**TGGT1_231100 (Transmembrane protein) in Toxoplasma gondii**

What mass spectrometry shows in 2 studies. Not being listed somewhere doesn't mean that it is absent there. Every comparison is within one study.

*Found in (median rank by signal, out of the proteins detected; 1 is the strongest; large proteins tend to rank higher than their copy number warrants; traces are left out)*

- tachyzoites — rank 3400 of 5300 (1 study)

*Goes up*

- 1% oxygen vs 21% oxygen, in parasites with wild-type TgPRO [Toxoplasma gondii tachyzoites (RH dKU80 background) complemented with TgPRO, grown in human fibroblasts and isolated]: 1.7× (n=3)
- 1% oxygen vs 21% oxygen, in parasites with RNA-binding-deficient TgPRO mutant [Toxoplasma gondii tachyzoites (RH dKU80 background) complemented with TgPRO, grown in human fibroblasts and isolated]: 1.8× (n=3)